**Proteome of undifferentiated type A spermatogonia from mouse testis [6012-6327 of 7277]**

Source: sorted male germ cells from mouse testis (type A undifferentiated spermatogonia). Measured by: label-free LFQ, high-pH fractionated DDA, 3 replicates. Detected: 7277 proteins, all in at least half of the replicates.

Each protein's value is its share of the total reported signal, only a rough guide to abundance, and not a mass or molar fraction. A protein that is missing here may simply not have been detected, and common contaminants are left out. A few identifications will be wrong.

| symbol | description | amount (ppm) | seen in |
| --- | --- | --- | --- |
| Nectin2 | Nectin-2 | 3.4 | 3/3 |
| Rps6kb2 | Ribosomal protein S6 kinase beta-2 | 3.4 | 3/3 |
| Nanos2 | Nanos homolog 2 | 3.4 | 3/3 |
| Ptdss1 | Phosphatidylserine synthase 1 | 3.4 | 3/3 |
| Polr2k | DNA-directed RNA polymerases I, II, and III subunit RPABC4 | 3.4 | 2/3 |
| Yipf4 | Protein YIPF4 | 3.4 | 3/3 |
| Abhd5 | 1-acylglycerol-3-phosphate O-acyltransferase ABHD5 | 3.4 | 3/3 |
| Gemin8 | Gem-associated protein 8 | 3.4 | 3/3 |
| Syvn1 | E3 ubiquitin-protein ligase synoviolin | 3.4 | 3/3 |
| Ccdc157 | Coiled-coil domain-containing protein 157 | 3.4 | 3/3 |
| Stk11ip | Serine/threonine-protein kinase 11-interacting protein | 3.4 | 3/3 |
| Lpin1 | Phosphatidate phosphatase LPIN1 | 3.4 | 3/3 |
| Letmd1 | LETM1 domain-containing protein 1 | 3.4 | 3/3 |
| Cdk17 | Cyclin-dependent kinase 17 | 3.4 | 3/3 |
| Ska2 | SKA complex subunit 2 | 3.4 | 3/3 |
| Lrrc20 | Leucine-rich repeat-containing protein 20 | 3.4 | 3/3 |
| Nlrx1 | NLR family member X1 | 3.4 | 3/3 |
| Cep44 | Centrosomal protein of 44 kDa | 3.4 | 3/3 |
| Galm | Galactose mutarotase | 3.4 | 3/3 |
| Cpne2 | Copine-2 | 3.4 | 3/3 |
| Cxadr | Coxsackievirus and adenovirus receptor homolog | 3.4 | 3/3 |
| Ehhadh | Peroxisomal bifunctional enzyme | 3.4 | 3/3 |
| Rfx5 | DNA-binding protein Rfx5 | 3.4 | 3/3 |
| Adprm | Manganese-dependent ADP-ribose/CDP-alcohol diphosphatase | 3.4 | 3/3 |
| Hemk1 | MTRF1L release factor glutamine methyltransferase | 3.4 | 3/3 |
| Cebpzos | Protein CEBPZOS | 3.3 | 3/3 |
| Zcchc4 | rRNA N(6)-adenosine-methyltransferase ZCCHC4 | 3.3 | 3/3 |
| Max | Protein max | 3.3 | 3/3 |
| Trim47 | E3 ubiquitin-protein ligase TRIM47 | 3.3 | 3/3 |
| Scarb2 | Lysosome membrane protein 2 | 3.3 | 3/3 |
| Hps6 | BLOC-2 complex member HPS6 | 3.3 | 3/3 |
| Vil1 | Villin-1 | 3.3 | 3/3 |
| Znrf2 | E3 ubiquitin-protein ligase ZNRF2 | 3.3 | 3/3 |
| Klhl22 | Kelch-like protein 22 | 3.3 | 3/3 |
| Sike1 | Suppressor of IKBKE 1 | 3.3 | 3/3 |
| Exd1 | piRNA biogenesis protein EXD1 | 3.3 | 3/3 |
| Ninl | Ninein-like protein | 3.3 | 3/3 |
| Zfand6 | AN1-type zinc finger protein 6 | 3.3 | 3/3 |
| Mtnd1 | NADH-ubiquinone oxidoreductase chain 1 | 3.3 | 3/3 |
| Eif2ak3 | Eukaryotic translation initiation factor 2-alpha kinase 3 | 3.3 | 3/3 |
| Snx25 | Sorting nexin-25 | 3.3 | 3/3 |
| Brd9 | Bromodomain-containing protein 9 | 3.3 | 3/3 |
| Hycc1 | Hyccin | 3.3 | 3/3 |
| Rnf14 | E3 ubiquitin-protein ligase RNF14 | 3.3 | 3/3 |
| Arpin | Arpin | 3.3 | 3/3 |
| Fam170a | Protein FAM170A | 3.3 | 3/3 |
| Lrrc57 | Leucine-rich repeat-containing protein 57 | 3.3 | 3/3 |
| Pnpla2 | Patatin-like phospholipase domain-containing protein 2 | 3.3 | 3/3 |
| Iftap | Intraflagellar transport-associated protein | 3.3 | 3/3 |
| Q922M7 | Ashwin | 3.3 | 3/3 |
| Q9QXA1 |  | 3.3 | 3/3 |
| Aagab | Alpha- and gamma-adaptin-binding protein p34 | 3.3 | 3/3 |
| Slc25a36 | Solute carrier family 25 member 36 | 3.3 | 3/3 |
| Ankmy1 | Ankyrin repeat and MYND domain-containing protein 1 | 3.3 | 3/3 |
| Cercam | Inactive glycosyltransferase 25 family member 3 | 3.3 | 3/3 |
| Lrrc14 | Leucine-rich repeat-containing protein 14 | 3.3 | 3/3 |
| Traf6 | TNF receptor-associated factor 6 | 3.3 | 3/3 |
| Acox3 | Peroxisomal acyl-coenzyme A oxidase 3 | 3.2 | 3/3 |
| Mthfs | 5-formyltetrahydrofolate cyclo-ligase | 3.2 | 3/3 |
| Aff4 | AF4/FMR2 family member 4 | 3.2 | 3/3 |
| Tmtc4 | Protein O-mannosyl-transferase TMTC4 | 3.2 | 3/3 |
| Bbs1 | BBSome complex member BBS1 | 3.2 | 3/3 |
| Bbs5 | BBSome complex member BBS5 | 3.2 | 3/3 |
| Vsig10 | V-set and immunoglobulin domain-containing protein 10 | 3.2 | 3/3 |
| Tcf7 | Transcription factor 7 | 3.2 | 3/3 |
| Sirt5 | NAD-dependent protein deacylase sirtuin-5, mitochondrial | 3.2 | 3/3 |
| Cdk16 | Cyclin-dependent kinase 16 | 3.2 | 3/3 |
| Farp2 | FERM, ARHGEF and pleckstrin domain-containing protein 2 | 3.2 | 3/3 |
| Adat3 | Probable inactive tRNA-specific adenosine deaminase-like protein 3 | 3.2 | 3/3 |
| Commd4 | COMM domain-containing protein 4 | 3.2 | 3/3 |
| Tmem65 | Transmembrane protein 65 | 3.2 | 3/3 |
| Smug1 | Single-strand selective monofunctional uracil DNA glycosylase | 3.2 | 3/3 |
| Baiap2l1 | BAR/IMD domain-containing adapter protein 2-like 1 | 3.2 | 3/3 |
| Erbb2 | Receptor tyrosine-protein kinase erbB-2 | 3.2 | 3/3 |
| Asb6 | Ankyrin repeat and SOCS box protein 6 | 3.2 | 3/3 |
| B4galt5 | Beta-1,4-galactosyltransferase 5 | 3.2 | 3/3 |
| Gnai1 | Guanine nucleotide-binding protein G(i) subunit alpha-1 | 3.2 | 3/3 |
| Tpgs2 | Tubulin polyglutamylase complex subunit 2 | 3.2 | 2/3 |
| Dennd1a | DENN domain-containing protein 1A | 3.2 | 3/3 |
| Brca2 | Breast cancer type 2 susceptibility protein homolog | 3.2 | 3/3 |
| Commd8 | COMM domain-containing protein 8 | 3.1 | 3/3 |
| Saysd1 | SAYSvFN domain-containing protein 1 | 3.1 | 3/3 |
| Antkmt | Adenine nucleotide translocase lysine N-methyltransferase | 3.1 | 3/3 |
| Mtrf1l | Peptide chain release factor 1-like, mitochondrial | 3.1 | 3/3 |
| Arsa | Arylsulfatase A | 3.1 | 3/3 |
| Ncoa6 | Nuclear receptor coactivator 6 | 3.1 | 3/3 |
| Ldlrap1 | Low density lipoprotein receptor adapter protein 1 | 3.1 | 3/3 |
| Trim3 | Tripartite motif-containing protein 3 | 3.1 | 3/3 |
| Entr1 | Endosome-associated-trafficking regulator 1 | 3.1 | 3/3 |
| Fam120c | Constitutive coactivator of PPAR-gamma-like protein 2 | 3.1 | 3/3 |
| Q8R092 | Protein C1orf43 homolog | 3.1 | 3/3 |
| Axin1 | Axin-1 | 3.1 | 3/3 |
| Ccdc158 | Coiled-coil domain-containing protein 158 | 3.1 | 3/3 |
| Rspry1 | RING finger and SPRY domain-containing protein 1 | 3.1 | 3/3 |
| Daam1 | Disheveled-associated activator of morphogenesis 1 | 3.1 | 3/3 |
| Dip2a | Disco-interacting protein 2 homolog A | 3.1 | 3/3 |
| Grid2 | Glutamate receptor ionotropic, delta-2 | 3.1 | 3/3 |
| Bloc1s3 | Biogenesis of lysosome-related organelles complex 1 subunit 3 | 3.1 | 3/3 |
| Znf511 | Zinc finger protein 511 | 3.1 | 3/3 |
| Znf771 | Zinc finger protein 771 | 3.1 | 3/3 |
| Ulk1 | Serine/threonine-protein kinase ULK1 | 3.1 | 3/3 |
| Abcd2 | ATP-binding cassette sub-family D member 2 | 3.1 | 3/3 |
| Podxl | Podocalyxin | 3.1 | 3/3 |
| Trip6 | Thyroid receptor-interacting protein 6 | 3.1 | 3/3 |
| Col4a1 | Collagen alpha-1(IV) chain | 3.1 | 3/3 |
| Gba2 | Non-lysosomal glucosylceramidase | 3.1 | 3/3 |
| Meak7 | MTOR-associated protein MEAK7 | 3.1 | 3/3 |
| Fdx2 | Ferredoxin-2, mitochondrial | 3.1 | 3/3 |
| Ydjc | Carbohydrate deacetylase | 3.1 | 2/3 |
| Gramd4 | GRAM domain-containing protein 4 | 3.1 | 3/3 |
| Cst3 | Cystatin-C | 3 | 3/3 |
| Phf21a | PHD finger protein 21A | 3 | 3/3 |
| Rnf8 | E3 ubiquitin-protein ligase RNF8 | 3 | 3/3 |
| Rbfa | Putative ribosome-binding factor A, mitochondrial | 3 | 3/3 |
| Ercc4 | DNA repair endonuclease XPF | 3 | 3/3 |
| Cbx7 | Chromobox protein homolog 7 | 3 | 2/3 |
| L3mbtl2 | Lethal(3)malignant brain tumor-like protein 2 | 3 | 3/3 |
| Znhit3 | Zinc finger HIT domain-containing protein 3 | 3 | 3/3 |
| Fam120b | Constitutive coactivator of peroxisome proliferator-activated receptor gamma | 3 | 3/3 |
| Inpp5k | Inositol polyphosphate 5-phosphatase K | 3 | 3/3 |
| Dpp7 | Dipeptidyl peptidase 2 | 3 | 3/3 |
| Ern1 | Serine/threonine-protein kinase/endoribonuclease IRE1 | 3 | 3/3 |
| Q8BN57 | Protein C3orf33 homolog | 3 | 3/3 |
| Trabd | TraB domain-containing protein | 3 | 3/3 |
| Fastk | Fas-activated serine/threonine kinase | 3 | 3/3 |
| Akt1s1 | Proline-rich AKT1 substrate 1 | 3 | 3/3 |
| Sipa1l2 | Signal-induced proliferation-associated 1-like protein 2 | 3 | 3/3 |
| Ilrun | Protein ILRUN | 3 | 3/3 |
| Tmem245 | Transmembrane protein 245 | 3 | 3/3 |
| Ak1 | Adenylate kinase isoenzyme 1 | 3 | 3/3 |
| Klc3 | Kinesin light chain 3 | 3 | 3/3 |
| Snx16 | Sorting nexin-16 | 3 | 3/3 |
| Fez2 | Fasciculation and elongation protein zeta-2 | 3 | 3/3 |
| Hsf1 | Heat shock factor protein 1 | 3 | 3/3 |
| Bola3 | BolA-like protein 3 | 3 | 3/3 |
| Hspa1l | Heat shock 70 kDa protein 1-like | 2.9 | 3/3 |
| Jund | Transcription factor JunD | 2.9 | 3/3 |
| Hdhd3 | Haloacid dehalogenase-like hydrolase domain-containing protein 3 | 2.9 | 3/3 |
| Clk2 | Dual specificity protein kinase CLK2 | 2.9 | 3/3 |
| Dus4l | tRNA-dihydrouridine(20a/20b) synthase [NAD(P)+]-like | 2.9 | 3/3 |
| Acp5 | Tartrate-resistant acid phosphatase type 5 | 2.9 | 3/3 |
| Ano6 | Anoctamin-6 | 2.9 | 3/3 |
| Acyp2 | Acylphosphatase-2 | 2.9 | 3/3 |
| Elp6 | Elongator complex protein 6 | 2.9 | 3/3 |
| Nova1 | RNA-binding protein Nova-1 | 2.9 | 3/3 |
| Sinhcaf | SIN3-HDAC complex-associated factor | 2.9 | 3/3 |
| Q9D937 | Uncharacterized protein C11orf98 homolog | 2.9 | 3/3 |
| Rel | Proto-oncogene c-Rel | 2.9 | 3/3 |
| Ugcg | Ceramide glucosyltransferase | 2.9 | 3/3 |
| Rin3 | Ras and Rab interactor 3 | 2.9 | 3/3 |
| Snx7 | Sorting nexin-7 | 2.9 | 3/3 |
| Lin9 | Protein lin-9 homolog | 2.9 | 3/3 |
| Ehd3 | EH domain-containing protein 3 | 2.9 | 3/3 |
| Myo10 | Unconventional myosin-X | 2.9 | 3/3 |
| Med31 | Mediator of RNA polymerase II transcription subunit 31 | 2.9 | 3/3 |
| Ap5b1 | AP-5 complex subunit beta-1 | 2.9 | 3/3 |
| Tmem129 | E3 ubiquitin-protein ligase TM129 | 2.9 | 3/3 |
| Peak1 | Inactive tyrosine-protein kinase PEAK1 | 2.9 | 3/3 |
| Rnf141 | RING finger protein 141 | 2.9 | 3/3 |
| Mical2 | [F-actin]-monooxygenase MICAL2 | 2.9 | 3/3 |
| Krt18 | Keratin, type I cytoskeletal 18 | 2.9 | 3/3 |
| Q9CWU4 | UPF0690 protein C1orf52 homolog | 2.9 | 2/3 |
| Cop1 | E3 ubiquitin-protein ligase COP1 | 2.9 | 3/3 |
| Gng2 | Guanine nucleotide-binding protein G(I)/G(S)/G(O) subunit gamma-2 | 2.9 | 3/3 |
| Pms2 | Mismatch repair endonuclease PMS2 | 2.9 | 3/3 |
| Zscan2 | Zinc finger and SCAN domain-containing protein 2 | 2.9 | 3/3 |
| Commd7 | COMM domain-containing protein 7 | 2.9 | 3/3 |
| Dusp12 | Dual specificity protein phosphatase 12 | 2.9 | 3/3 |
| Cpa3 | Mast cell carboxypeptidase A | 2.9 | 3/3 |
| Enkd1 | Enkurin domain-containing protein 1 | 2.9 | 3/3 |
| Znf131 | Zinc finger protein 131 | 2.9 | 3/3 |
| Gatc | Glutamyl-tRNA(Gln) amidotransferase subunit C, mitochondrial | 2.9 | 3/3 |
| Grb10 | Growth factor receptor-bound protein 10 | 2.9 | 3/3 |
| Rab33b | Ras-related protein Rab-33B | 2.9 | 3/3 |
| Mrpl32 | Large ribosomal subunit protein bL32m | 2.8 | 3/3 |
| Keap1 | Kelch-like ECH-associated protein 1 | 2.8 | 3/3 |
| Acsf3 | Malonate--CoA ligase ACSF3, mitochondrial | 2.8 | 3/3 |
| Pcnx3 | Pecanex-like protein 3 | 2.8 | 3/3 |
| Pxk | PX domain-containing protein kinase-like protein | 2.8 | 3/3 |
| Trim12a | Tripartite motif-containing protein 12A | 2.8 | 3/3 |
| Bcorl1 | BCL-6 corepressor-like protein 1 | 2.8 | 3/3 |
| Pex7 | Peroxisomal targeting signal 2 receptor | 2.8 | 3/3 |
| Klhl9 | Kelch-like protein 9 | 2.8 | 3/3 |
| Pcgf6 | Polycomb group RING finger protein 6 | 2.8 | 3/3 |
| Hlcs | Biotin--protein ligase | 2.8 | 3/3 |
| L3hypdh | Trans-L-3-hydroxyproline dehydratase | 2.8 | 3/3 |
| Ift57 | Intraflagellar transport protein 57 homolog | 2.8 | 3/3 |
| Drc7 | Dynein regulatory complex subunit 7 | 2.8 | 3/3 |
| Gab2 | GRB2-associated-binding protein 2 | 2.8 | 3/3 |
| Eif2ak2 | Interferon-induced, double-stranded RNA-activated protein kinase | 2.8 | 3/3 |
| Trim56 | E3 ubiquitin-protein ligase TRIM56 | 2.8 | 3/3 |
| Cemip2 | Cell surface hyaluronidase | 2.8 | 3/3 |
| Btk | Tyrosine-protein kinase BTK | 2.8 | 3/3 |
| Spef2 | Sperm flagellar protein 2 | 2.8 | 3/3 |
| Bahd1 | Bromo adjacent homology domain-containing 1 protein | 2.8 | 3/3 |
| Hps3 | BLOC-2 complex member HPS3 | 2.8 | 3/3 |
| Styx | Serine/threonine/tyrosine-interacting protein | 2.8 | 3/3 |
| Asnsd1 | Asparagine synthetase domain-containing protein 1 | 2.8 | 3/3 |
| Usb1 | U6 snRNA phosphodiesterase 1 | 2.8 | 3/3 |
| Oas1a | 2'-5'-oligoadenylate synthase 1A | 2.8 | 3/3 |
| Ndufaf4 | NADH dehydrogenase [ubiquinone] 1 alpha subcomplex assembly factor 4 | 2.8 | 3/3 |
| Nat2 | Arylamine N-acetyltransferase 2 | 2.8 | 3/3 |
| Zfyve19 | Abscission/NoCut checkpoint regulator | 2.8 | 3/3 |
| Mpp7 | MAGUK p55 subfamily member 7 | 2.8 | 3/3 |
| Snx14 | Sorting nexin-14 | 2.8 | 3/3 |
| Vav3 | Guanine nucleotide exchange factor VAV3 | 2.8 | 3/3 |
| Gtf3c6 | General transcription factor 3C polypeptide 6 | 2.8 | 3/3 |
| Fadd | FAS-associated death domain protein | 2.7 | 3/3 |
| TCAIM | T-cell activation inhibitor, mitochondrial | 2.7 | 3/3 |
| Snx13 | Sorting nexin-13 | 2.7 | 3/3 |
| Piezo1 | Piezo-type mechanosensitive ion channel component 1 | 2.7 | 3/3 |
| Kiaa0319l | Dyslexia-associated protein KIAA0319-like protein | 2.7 | 3/3 |
| Wdr53 | WD repeat-containing protein 53 | 2.7 | 3/3 |
| Pdzd11 | PDZ domain-containing protein 11 | 2.7 | 3/3 |
| Trmt13 | tRNA:m(4)X modification enzyme TRM13 homolog | 2.7 | 2/3 |
| Cnnm2 | Metal transporter CNNM2 | 2.7 | 3/3 |
| Steap4 | Metalloreductase STEAP4 | 2.7 | 3/3 |
| Ctdnep1 | CTD nuclear envelope phosphatase 1 | 2.7 | 3/3 |
| Ncald | Neurocalcin-delta | 2.7 | 3/3 |
| Man2a2 | Alpha-mannosidase 2x | 2.7 | 3/3 |
| Slc25a46 | Mitochondrial outer membrane protein SLC25A46 | 2.7 | 3/3 |
| R3hcc1l | Coiled-coil domain-containing protein R3HCC1L | 2.7 | 3/3 |
| Atp11a | Phospholipid-transporting ATPase IH | 2.7 | 3/3 |
| Capn11 | Calpain-11 | 2.7 | 3/3 |
| Acot11 | Acyl-coenzyme A thioesterase 11 | 2.7 | 3/3 |
| Cryzl2 | Quinone oxidoreductase-like protein 2 | 2.7 | 3/3 |
| Manba | Beta-mannosidase | 2.7 | 3/3 |
| Hydin | Hydrocephalus-inducing protein | 2.7 | 3/3 |
| Eps8l2 | Epidermal growth factor receptor kinase substrate 8-like protein 2 | 2.7 | 3/3 |
| Mpv17 | Mitochondrial inner membrane protein Mpv17 | 2.7 | 3/3 |
| Birc5 | Baculoviral IAP repeat-containing protein 5 | 2.7 | 3/3 |
| Adat1 | tRNA-specific adenosine deaminase 1 | 2.7 | 3/3 |
| Col4a2 | Collagen alpha-2(IV) chain | 2.7 | 3/3 |
| Dyrk1b | Dual specificity tyrosine-phosphorylation-regulated kinase 1B | 2.7 | 3/3 |
| Mpped2 | Metallophosphoesterase MPPED2 | 2.7 | 3/3 |
| Mgat5 | Alpha-1,6-mannosylglycoprotein 6-beta-N-acetylglucosaminyltransferase A | 2.7 | 3/3 |
| Mex3c | RNA-binding E3 ubiquitin-protein ligase MEX3C | 2.7 | 3/3 |
| Dnaaf9 | Dynein axonemal assembly factor 9 | 2.7 | 3/3 |
| Rimklb | Beta-citrylglutamate synthase B | 2.7 | 3/3 |
| Syce3 | Synaptonemal complex central element protein 3 | 2.7 | 3/3 |
| Mettl6 | tRNA N(3)-cytidine methyltransferase METTL6 | 2.7 | 3/3 |
| Rraga/Rragb | Ras-related GTP-binding protein A | 2.7 | 3/3 |
| Smarcd3 | SWI/SNF-related matrix-associated actin-dependent regulator of chromatin subfamily D member 3 | 2.7 | 3/3 |
| Znf746 | Zinc finger protein 746 | 2.7 | 3/3 |
| Rps28 | Small ribosomal subunit protein eS28 | 2.6 | 3/3 |
| Chst12 | Carbohydrate sulfotransferase 12 | 2.6 | 3/3 |
| Amz2 | Archaemetzincin-2 | 2.6 | 3/3 |
| Ttc14 | Tetratricopeptide repeat protein 14 | 2.6 | 3/3 |
| Gprasp1 | G-protein coupled receptor-associated sorting protein 1 | 2.6 | 3/3 |
| Tk2 | Thymidine kinase 2, mitochondrial | 2.6 | 3/3 |
| Tmem259 | Membralin | 2.6 | 3/3 |
| Slc16a1 | Monocarboxylate transporter 1 | 2.6 | 3/3 |
| Zswim1 | Zinc finger SWIM domain-containing protein 1 | 2.6 | 3/3 |
| Lin52 | Protein lin-52 homolog | 2.6 | 3/3 |
| Sdhd | Succinate dehydrogenase [ubiquinone] cytochrome b small subunit, mitochondrial | 2.6 | 3/3 |
| Gfod2 | Glucose-fructose oxidoreductase domain-containing protein 2 | 2.6 | 3/3 |
| Cr1l | Complement component receptor 1-like protein | 2.6 | 3/3 |
| Gnb1l | Guanine nucleotide-binding protein subunit beta-like protein 1 | 2.6 | 3/3 |
| Rhbdd3 | Rhomboid domain-containing protein 3 | 2.6 | 3/3 |
| Mutyh | Adenine DNA glycosylase | 2.6 | 3/3 |
| Eaf1 | ELL-associated factor 1 | 2.6 | 3/3 |
| Ino80b | INO80 complex subunit B | 2.6 | 3/3 |
| Kif16b | Kinesin-like protein KIF16B | 2.6 | 3/3 |
| Q9CRW3 | UPF0538 protein C2orf76 homolog | 2.6 | 3/3 |
| R3hdm2 | R3H domain-containing protein 2 | 2.6 | 3/3 |
| Btbd18 | BTB/POZ domain-containing protein 18 | 2.6 | 3/3 |
| Utp23 | rRNA-processing protein UTP23 homolog | 2.6 | 3/3 |
| Ccdc136 | Coiled-coil domain-containing protein 136 | 2.6 | 3/3 |
| Rps6ka6 | Ribosomal protein S6 kinase alpha-6 | 2.6 | 3/3 |
| Dcaf15 | DDB1- and CUL4-associated factor 15 | 2.6 | 3/3 |
| Fmnl2 | Formin-like protein 2 | 2.6 | 3/3 |
| Poli | DNA polymerase iota | 2.6 | 3/3 |
| Smim8 | Small integral membrane protein 8 | 2.6 | 3/3 |
| Smurf2 | E3 ubiquitin-protein ligase SMURF2 | 2.6 | 3/3 |
| Mterf1a/Mterf1b | Transcription termination factor 1a, mitochondrial | 2.6 | 3/3 |
| Peli2 | E3 ubiquitin-protein ligase pellino homolog 2 | 2.6 | 3/3 |
| Med13l | Mediator of RNA polymerase II transcription subunit 13-like | 2.6 | 3/3 |
| Gde1 | Glycerophosphodiester phosphodiesterase 1 | 2.6 | 3/3 |
| Cenph | Centromere protein H | 2.6 | 3/3 |
| Abca1 | Phospholipid-transporting ATPase ABCA1 | 2.6 | 3/3 |
| Bag2 | BAG family molecular chaperone regulator 2 | 2.6 | 3/3 |
| Fnip1 | Folliculin-interacting protein 1 | 2.6 | 3/3 |
| Anapc10 | Anaphase-promoting complex subunit 10 | 2.6 | 3/3 |
| Mgll | Monoglyceride lipase | 2.5 | 3/3 |
| Ptpn20 | Tyrosine-protein phosphatase non-receptor type 20 | 2.5 | 2/3 |
| Lyplal1 | Lysophospholipase-like protein 1 | 2.5 | 3/3 |
| Sppl3 | Signal peptide peptidase-like 3 | 2.5 | 3/3 |
| Plbd1 | Phospholipase B-like 1 | 2.5 | 3/3 |
| Lrrc34 | Leucine-rich repeat-containing protein 34 | 2.5 | 2/3 |
| Trappc9 | Trafficking protein particle complex subunit 9 | 2.5 | 3/3 |
| Stx2 | Syntaxin-2 | 2.5 | 3/3 |
| Sphk2 | Sphingosine kinase 2 | 2.5 | 3/3 |
| Sfmbt1 | Scm-like with four MBT domains protein 1 | 2.5 | 3/3 |
| Gzmc/Gzmg/Gzme/… | Granzyme C | 2.5 | 3/3 |
| Surf2 | Surfeit locus protein 2 | 2.5 | 3/3 |
| Pwwp3b | PWWP domain-containing DNA repair factor 3B | 2.5 | 3/3 |
| Casp8ap2 | CASP8-associated protein 2 | 2.5 | 3/3 |
| Arhgap23 | Rho GTPase-activating protein 23 | 2.5 | 3/3 |
| Znf740 | Zinc finger protein 740 | 2.5 | 3/3 |
| Asb3 | Ankyrin repeat and SOCS box protein 3 | 2.5 | 3/3 |
| Tmem87b | Transmembrane protein 87B | 2.5 | 3/3 |
| Tmem192 | Transmembrane protein 192 | 2.5 | 3/3 |
| Pkig | cAMP-dependent protein kinase inhibitor gamma | 2.5 | 3/3 |
| Kcnab2 | Voltage-gated potassium channel subunit beta-2 | 2.5 | 3/3 |
| Calb2 | Calretinin | 2.5 | 3/3 |
| Grpel2 | GrpE protein homolog 2, mitochondrial | 2.5 | 3/3 |
| Zfp3 | Zinc finger protein 3 | 2.5 | 3/3 |
| Isg15 | Ubiquitin-like protein ISG15 | 2.5 | 3/3 |
| Bahcc1 | BAH and coiled-coil domain-containing protein 1 | 2.5 | 3/3 |
| Twnk | Twinkle mtDNA helicase | 2.5 | 3/3 |
| Epc1 | Enhancer of polycomb homolog 1 | 2.5 | 3/3 |
| Rnf187 | E3 ubiquitin-protein ligase RNF187 | 2.5 | 3/3 |
| Nr2c1 | Nuclear receptor subfamily 2 group C member 1 | 2.5 | 3/3 |
| Tbx1 | T-box transcription factor TBX1 | 2.5 | 3/3 |
| D3Ertd751e | UPF0462 protein C4orf33 homolog | 2.5 | 3/3 |
| Sp6 | Transcription factor Sp6 | 2.5 | 3/3 |